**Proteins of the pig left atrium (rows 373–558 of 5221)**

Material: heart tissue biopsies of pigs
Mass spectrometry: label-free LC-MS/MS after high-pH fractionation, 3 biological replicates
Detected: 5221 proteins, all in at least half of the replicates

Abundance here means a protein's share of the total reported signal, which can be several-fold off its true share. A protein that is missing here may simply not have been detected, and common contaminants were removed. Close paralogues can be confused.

Gene name	Accession	Protein	Share (%)
HSPB7	ENSSSCP00000024359	heat shock 27kDa protein family, member 7 (cardiovascular)	0.049
FGB	ENSSSCP00000009601	Sus scrofa fibrinogen beta chain (FGB), mRNA.	0.049
TPM4	P67937	Tropomyosin alpha-4 chain	0.049
ENSSSCG00000027353	ENSSSCP00000019211	ribosomal protein S7	0.048
CAV1	ENSSSCP00000017622	Sus scrofa caveolin 1, caveolae protein, 22kDa (CAV1), mRNA.	0.048
ENSSSCG00000016466	ENSSSCP00000017448	glutathione S-transferase kappa 1	0.048
TKT	ENSSSCP00000026108	Sus scrofa transketolase (TKT), mRNA.	0.048
DMD	ENSSSCP00000030238	Sus scrofa dystrophin (DMD), mRNA.	0.048
PFKL	ENSSSCP00000022897	phosphofructokinase, liver	0.048
MT-ATP8	Q35914	ATP synthase F(0) complex subunit 8	0.048
EPRS	ENSSSCP00000011535	glutamyl-prolyl-tRNA synthetase	0.048
HMGCL	ENSSSCP00000023921	3-hydroxymethyl-3-methylglutaryl-CoA lyase	0.047
RPL18	ENSSSCP00000019602	60S ribosomal protein L18	0.047
ATP5D	ENSSSCP00000014280	ATP synthase, H+ transporting, mitochondrial F1 complex, delta subunit	0.047
HNRNPA3	ENSSSCP00000016940	heterogeneous nuclear ribonucleoprotein A3	0.047
RPS9	ENSSSCP00000022609	ribosomal protein S9	0.047
HRC	ENSSSCP00000003423	histidine rich calcium binding protein	0.046
ENSSSCG00000000071	ENSSSCP00000000076	suppression of tumorigenicity 13 (colon carcinoma) (Hsp70 interacting protein)	0.046
KPNB1	ENSSSCP00000018562	karyopherin (importin) beta 1	0.046
RPL15	ENSSSCP00000024447	ribosomal protein L15	0.046
ITIH4	ENSSSCP00000012206	inter-alpha-trypsin inhibitor heavy chain family, member 4	0.046
COMT	ENSSSCP00000010805	catechol-O-methyltransferase	0.046
PCBP1	ENSSSCP00000022410	poly(rC) binding protein 1	0.046
ATM	ENSSSCP00000019250	Serine-protein kinase ATM	0.046
SERPINA3-1	ENSSSCP00000002694	Uncharacterized protein	0.046
OPA1	ENSSSCP00000012593	optic atrophy 1 (autosomal dominant)	0.046
CAT	ENSSSCP00000014135	catalase	0.046
ENSSSCG00000022990	ENSSSCP00000019465	Uncharacterized protein	0.046
ACSF2	ENSSSCP00000018615	acyl-CoA synthetase family member 2	0.046
GNB1	ENSSSCP00000027098	Uncharacterized protein	0.046
ATP5MF	Q95339	ATP synthase F(0) complex subunit f, mitochondrial	0.045
CES1	ENSSSCP00000003045	Sus scrofa carboxylesterase 1 (CES1), mRNA.	0.045
MVP	ENSSSCP00000026257	major vault protein	0.044
NDRG2	ENSSSCP00000022825	NDRG family member 2	0.044
YWHAB	ENSSSCP00000007864	tyrosine 3-monooxygenase/tryptophan 5-monooxygenase activation protein, beta	0.044
GPD2	ENSSSCP00000016821	Uncharacterized protein	0.044
EIF4A2	ENSSSCP00000012574	Sus scrofa eukaryotic translation initiation factor 4A2 (EIF4A2), mRNA.	0.044
EPB41L2	ENSSSCP00000004533	Uncharacterized protein	0.044
CFB	ENSSSCP00000001522	Sus scrofa complement factor B (CFB), mRNA.	0.044
CCT7	ENSSSCP00000008865	chaperonin containing TCP1, subunit 7 (eta)	0.043
RPN1	ENSSSCP00000012376	ribophorin I	0.043
H-FABP	ENSSSCP00000003898	Fatty acid-binding protein	0.043
ENSSSCG00000006395	ENSSSCP00000006818	transgelin 2	0.043
ISOC2	ENSSSCP00000003568	isochorismatase domain containing 2	0.043
ENSSSCG00000025567	ENSSSCP00000024567	Fascin	0.043
LAP3	P28839	Cytosol aminopeptidase	0.043
LOC396903	ENSSSCP00000019055	myosin, heavy chain 10, non-muscle	0.043
ENSSSCG00000012274	ENSSSCP00000013062	NADH dehydrogenase (ubiquinone) 1 beta subcomplex, 11, 17.3kDa	0.043
ITGB1	ENSSSCP00000011838	integrin, beta 1 (fibronectin receptor, beta polypeptide, antigen CD29 includes MDF2, MSK12)	0.043
MLIP	ENSSSCP00000001615		0.042
RPL7A	ENSSSCP00000028140	ribosomal protein L7a	0.042
CALD1	ENSSSCP00000019501	caldesmon 1	0.042
RPL5	ENSSSCP00000007354	Sus scrofa ribosomal protein L5 (RPL5), mRNA.	0.042
PSME1	ENSSSCP00000002192	Sus scrofa proteasome (prosome, macropain) activator subunit 1 (PA28 alpha) (PSME1), mRNA.	0.042
FBLN5	ENSSSCP00000002645	fibulin 5	0.042
COX7C	ENSSSCP00000015039	Sus scrofa cytochrome c oxidase subunit VIIc (COX7C), nuclear gene encoding mitochondrial protein, mRNA.	0.042
LOC733605	ENSSSCP00000011737	Sus scrofa NADH dehydrogenase 1 beta subcomplex 6 (LOC733605), mRNA.	0.042
H1FX	ENSSSCP00000012377	H1 histone family, member X	0.042
MAOB	ENSSSCP00000028353	monoamine oxidase B	0.042
ILK	ENSSSCP00000020640	integrin-linked kinase	0.041
MLC2V	ENSSSCP00000010494	Sus scrofa myosin light chain 2V (MLC2V), mRNA.	0.041
FAM162A	ENSSSCP00000024546	family with sequence similarity 162, member A	0.041
AFG3L2	ENSSSCP00000025028	AFG3-like AAA ATPase 2	0.041
CD36	ENSSSCP00000016332	Sus scrofa CD36 molecule (thrombospondin receptor) (CD36), mRNA.	0.041
TIMM44	ENSSSCP00000014442	translocase of inner mitochondrial membrane 44 homolog (yeast)	0.041
RPL8	ENSSSCP00000020790	ribosomal protein L8	0.041
ENSSSCG00000000908	ENSSSCP00000000971	ubiquitin-conjugating enzyme E2N	0.041
BCS1L	ENSSSCP00000022842	BC1 (ubiquinol-cytochrome c reductase) synthesis-like	0.041
ALDH9A1	ENSSSCP00000006743	aldehyde dehydrogenase 9 family, member A1	0.041
PLG	ENSSSCP00000004364	plasminogen	0.04
ENSSSCG00000030298	ENSSSCP00000025817	Uncharacterized protein	0.04
ENSSSCG00000011266	ENSSSCP00000012012	Uncharacterized protein	0.04
TST	ENSSSCP00000000137	thiosulfate sulfurtransferase (rhodanese)	0.04
PACSIN3	ENSSSCP00000014072	Uncharacterized protein	0.04
MYH8	ENSSSCP00000019080	myosin, heavy chain 1, skeletal muscle, adult	0.04
ENSSSCG00000029251	ENSSSCP00000020164	Uncharacterized protein	0.04
RPS16	ENSSSCP00000027401	40S ribosomal protein S16	0.039
ENSSSCG00000012459	ENSSSCP00000029378	apolipoprotein O-like	0.039
EEF1D	ENSSSCP00000027251	Uncharacterized protein	0.039
SNRPD3	ENSSSCP00000010731	small nuclear ribonucleoprotein D3 polypeptide 18kDa	0.039
CKAP4	ENSSSCP00000000178	cytoskeleton-associated protein 4	0.039
IARS2	ENSSSCP00000011538	Uncharacterized protein	0.039
ENSSSCG00000020750	ENSSSCP00000019832	Uncharacterized protein	0.039
ENSSSCG00000008120	ENSSSCP00000008670	Uncharacterized protein	0.039
HNRNPM	ENSSSCP00000014455	heterogeneous nuclear ribonucleoprotein M	0.039
ATP1B1	P05027	Sodium/potassium-transporting ATPase subunit beta-1	0.039
PDCD6IP	ENSSSCP00000011985	programmed cell death 6 interacting protein	0.038
GDI1	ENSSSCP00000020252	GDP dissociation inhibitor 1	0.038
LOC654323	ENSSSCP00000007654		0.038
RTCB	ENSSSCP00000000165	RNA 2,3-cyclic phosphate and 5-OH ligase	0.038
LTA4H	ENSSSCP00000000954	Sus scrofa leukotriene A4 hydrolase (LTA4H), mRNA.	0.038
EHD4	ENSSSCP00000022034	EH-domain containing 4	0.038
ENSSSCP00000017650	ENSSSCP00000017650	septin 7	0.037
ENSSSCG00000022645	ENSSSCP00000020093	H2A histone family, member X	0.037
PABPC4	ENSSSCP00000003965	poly(A) binding protein, cytoplasmic 4 (inducible form)	0.037
ENSSSCG00000030295	ENSSSCP00000024537	Uncharacterized protein	0.037
SERPINB1	ENSSSCP00000001081	Leukocyte elastase inhibitor	0.037
RPS13	ENSSSCP00000014220	40S ribosomal protein S13	0.037
C4A	ENSSSCP00000001528	Sus scrofa complement C4 (C4), mRNA.	0.037
NPPB	P07634	Natriuretic peptides B	0.036
HP1BP3	ENSSSCP00000003811	heterochromatin protein 1, binding protein 3	0.036
DARS	ENSSSCP00000016631	aspartyl-tRNA synthetase	0.036
GPT	ENSSSCP00000006308	Alanine aminotransferase 1	0.036
SMPX	ENSSSCP00000024817	Sus scrofa small muscle protein, X-linked (SMPX), mRNA.	0.036
RDX	ENSSSCP00000015937	radixin	0.036
KYAT3	ENSSSCP00000007383	cysteine conjugate-beta lyase 2	0.036
THNSL1	ENSSSCP00000011807	threonine synthase-like 1 (S. cerevisiae)	0.036
NONO	ENSSSCP00000027184	Uncharacterized protein	0.036
GANAB	ENSSSCP00000025647	glucosidase, alpha	0.036
DDX17	ENSSSCP00000000108	DEAD (Asp-Glu-Ala-Asp) box helicase 17	0.036
ELOB	ENSSSCP00000008610	transcription elongation factor B (SIII), polypeptide 2 (18kDa, elongin B)	0.035
FAM129A	ENSSSCP00000016504	family with sequence similarity 129, member A	0.035
DNM1L	ENSSSCP00000026598		0.035
PTGES2	ENSSSCP00000006036	prostaglandin E synthase 2	0.035
ENSSSCG00000016881	ENSSSCP00000017889	ATP synthase, H+ transporting, mitochondrial Fo complex, subunit d	0.034
ENSSSCG00000011343	ENSSSCP00000012096	microtubule-associated protein 4	0.034
ENSSSCG00000029589	ENSSSCP00000027950		0.034
ITIH3	ENSSSCP00000012204	inter-alpha-trypsin inhibitor heavy chain 3	0.034
EHD1	ENSSSCP00000013842	EH-domain containing 1	0.034
EIF3A	ENSSSCP00000011378	eukaryotic translation initiation factor 3, subunit A	0.034
AHCY	ENSSSCP00000007750	Sus scrofa adenosylhomocysteinase (AHCY), mRNA.	0.034
ENSSSCG00000007843	ENSSSCP00000008372	Uncharacterized protein	0.034
BCAP31	ENSSSCP00000029439	B-cell receptor-associated protein 31	0.034
ENSSSCG00000025868	ENSSSCP00000027727	Uncharacterized protein	0.034
NHLRC2	ENSSSCP00000011342	NHL repeat-containing protein 2	0.034
Ssc.41914	ENSSSCP00000015862	Elongation factor 1-alpha	0.034
VCAN	ENSSSCP00000022885	Sus scrofa versican (VCAN), mRNA.	0.034
CAP1	ENSSSCP00000003976	CAP, adenylate cyclase-associated protein 1 (yeast)	0.033
XIRP1	ENSSSCP00000012011	xin actin-binding repeat containing 1	0.033
CACYBP	ENSSSCP00000016440	calcyclin binding protein	0.033
PSMC3	ENSSSCP00000014067	proteasome (prosome, macropain) 26S subunit, ATPase, 3	0.033
SNTA1	ENSSSCP00000007737	syntrophin, alpha 1	0.033
GYS1	ENSSSCP00000003419	Sus scrofa glycogen synthase 1 (muscle) (GYS1), mRNA.	0.033
PGRMC1	ENSSSCP00000013423	Sus scrofa progesterone receptor membrane component 1 (PGRMC1), mRNA.	0.033
DCTN1	ENSSSCP00000008833	dynactin 1	0.033
JUP	ENSSSCP00000018469	Sus scrofa junction plakoglobin (JUP), mRNA.	0.033
MCEE	ENSSSCP00000005216	methylmalonyl CoA epimerase	0.033
TALDO1	Q29593	Transaldolase	0.033
ENSSSCG00000030072	ENSSSCP00000022037		0.033
BLVRB	ENSSSCP00000026357	biliverdin reductase B (flavin reductase (NADPH))	0.033
C19orf70	ENSSSCP00000014371	chromosome 19 open reading frame 70	0.033
PSMA2	ENSSSCP00000020984	Proteasome subunit alpha type	0.032
ENSSSCG00000013607	ENSSSCP00000014461	Uncharacterized protein	0.032
ILF3	ENSSSCP00000029712	interleukin enhancer binding factor 3, 90kDa	0.032
PSMA5	ENSSSCP00000007285	Sus scrofa proteasome (prosome, macropain) subunit, alpha type, 5 (PSMA5), mRNA.	0.032
RACK1	P63246	Small ribosomal subunit protein RACK1	0.032
ME3	ENSSSCP00000015839	malic enzyme 3, NADP(+)-dependent, mitochondrial	0.032
KIF5B	ENSSSCP00000011761	Uncharacterized protein	0.032
PSMA6	ENSSSCP00000002132	Sus scrofa proteasome (prosome, macropain) subunit, alpha type, 6 (PSMA6), mRNA.	0.032
GNAI2	ENSSSCP00000012152	Sus scrofa guanine nucleotide binding protein (G protein), alpha inhibiting activity polypeptide 2 (GNAI2), mRNA.	0.032
ENSSSCG00000024692	ENSSSCP00000023115	ribosome binding protein 1	0.032
DAG1	ENSSSCP00000021948	dystroglycan 1 (dystrophin-associated glycoprotein 1)	0.032
DDX1	ENSSSCP00000009188	Uncharacterized protein	0.032
TPR	ENSSSCP00000016515	translocated promoter region, nuclear basket protein	0.032
SYNCRIP	ENSSSCP00000004639	synaptotagmin binding, cytoplasmic RNA interacting protein	0.032
RPS5	ENSSSCP00000004324	ribosomal protein S5	0.031
COX7A1	ENSSSCP00000020706	Sus scrofa cytochrome c oxidase polypeptide VIIa-muscle/heart (COX7A1), nuclear gene encoding mitochondrial protein, mRNA.	0.031
BCAM	ENSSSCP00000020698	basal cell adhesion molecule (Lutheran blood group)	0.031
MYL6	ENSSSCP00000000411	Sus scrofa myosin, light chain 6, alkali, smooth muscle and non-muscle (MYL6), mRNA.	0.031
IDH1	ENSSSCP00000022058	isocitrate dehydrogenase 1 (NADP+), soluble	0.031
ENSSSCG00000003930	ENSSSCP00000004246	ribosomal protein S8	0.031
CDH13	ENSSSCP00000002898	cadherin 13	0.031
LAMB2	ENSSSCP00000012130	laminin, beta 2 (laminin S)	0.031
HNRNPH1	ENSSSCP00000014909	heterogeneous nuclear ribonucleoprotein H1 (H)	0.031
RPS2E	ENSSSCP00000024145	ribosomal protein S2	0.031
LETM1	ENSSSCP00000030822	leucine zipper-EF-hand containing transmembrane protein 1	0.031
ENSSSCG00000015103	ENSSSCP00000016026	ribosomal protein S25	0.031
DBT	ENSSSCP00000007320	dihydrolipoamide branched chain transacylase E2	0.031
HIBCH	ENSSSCP00000017003		0.031
UNC45B	ENSSSCP00000018773	unc-45 homolog B (C. elegans)	0.031
ART3	ENSSSCP00000009578	ADP-ribosyltransferase 3	0.031
RPL14	ENSSSCP00000012018	Sus scrofa ribosomal protein L14 (RPL14), mRNA.	0.031
UQCR10	ENSSSCP00000027187	Sus scrofa ubiquinol-cytochrome c reductase complex 7.2 kDa protein (UQCR10), nuclear gene encoding mitochondrial protein, mRNA.	0.031
HSPG2	ENSSSCP00000003814	Uncharacterized protein	0.031
RAP1A	ENSSSCP00000025441		0.03
CTNNA1	ENSSSCP00000015253	catenin (cadherin-associated protein), alpha 1, 102kDa	0.03
RPL26	ENSSSCP00000020139	ribosomal protein L26	0.03
CAPZA2	ENSSSCP00000017617	Sus scrofa capping protein (actin filament) muscle Z-line, alpha 2 (CAPZA2), mRNA.	0.03
LMNB2	ENSSSCP00000021598	lamin B2	0.03
MATR3	ENSSSCP00000015258	matrin 3	0.03
EPB41L3	ENSSSCP00000003993	erythrocyte membrane protein band 4.1-like 3	0.03
ECI2	ENSSSCP00000001070	enoyl-CoA delta isomerase 2	0.03
ENSSSCG00000011764	ENSSSCP00000012534	NADH dehydrogenase (ubiquinone) 1 beta subcomplex, 5, 16kDa	0.03
COL6A1	ENSSSCP00000026963	collagen, type VI, alpha 1	0.03
SERBP1	ENSSSCP00000004109	SERPINE1 mRNA binding protein 1	0.03
DSTN	ENSSSCP00000007548	Sus scrofa destrin (actin depolymerizing factor) (DSTN), mRNA.	0.03